CT34370 – LD29159p, Drosophila melanogaster

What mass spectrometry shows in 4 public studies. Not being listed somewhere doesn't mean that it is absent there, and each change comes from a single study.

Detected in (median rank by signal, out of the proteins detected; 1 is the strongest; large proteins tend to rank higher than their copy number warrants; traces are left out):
- testis [rank 3200 of 5700 (1 study)]

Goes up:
- heterozygous dilp1 mutation vs mtDNA mutator alone — whole third instar Drosophila melanogaster larvae — 1.5x (n=4)

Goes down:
- P. entomophila infection (16 h) vs uninfected — dissected guts of adult female Drosophila melanogaster — 1.7x (n=5)
- salm knockdown vs wild type — indirect flight muscles of adult Drosophila melanogaster — 2.5x (n=2)

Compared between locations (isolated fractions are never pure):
- jump muscle vs flight muscle — Drosophila melanogaster — 5x lower (n=2)